## Leucine-rich repeat and fibronectin type-III domain-containing protein 5 (LRFN5), Homo sapiens

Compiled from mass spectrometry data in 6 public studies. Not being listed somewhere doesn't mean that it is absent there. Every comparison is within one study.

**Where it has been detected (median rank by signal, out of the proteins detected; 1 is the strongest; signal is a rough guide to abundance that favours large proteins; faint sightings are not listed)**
prefrontal cortex; #3700 of 8500 (1 study)
iPSC-derived neurons; #5000 of 7600 (2 studies, 4400 to 5500)

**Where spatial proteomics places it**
plasma membrane; iNeurons

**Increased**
day 14 of neuronal induction vs undifferentiated iPSCs [human iPSC-derived cells carrying doxycycline-inducible NGN2, cultured feeder-free]: quantified only in Day 14 neurons (n=3)
day 14 of neuronal differentiation vs undifferentiated iPSCs [human KOLF2.1J iPSCs differentiated into neurons in culture]: quantified only in day 14 (n=5)
day 21 of neuronal differentiation vs undifferentiated iPSCs [human KOLF2.1J iPSCs differentiated into neurons in culture]: quantified only in day 21 (n=5)
day 28 of neuronal differentiation vs undifferentiated iPSCs [human KOLF2.1J iPSCs differentiated into neurons in culture]: quantified only in day 28 (n=5)

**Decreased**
HSV-1 (MOI 0.1, 5 days) vs mock infection [human iPSC-derived (KOLF2.1J) neurons differentiated for 21 days]: quantified only in mock 5 d (n=3)
HSV-1 (MOI 1, 5 days) vs mock infection [human iPSC-derived (KOLF2.1J) neurons differentiated for 21 days]: quantified only in mock 5 d (n=3)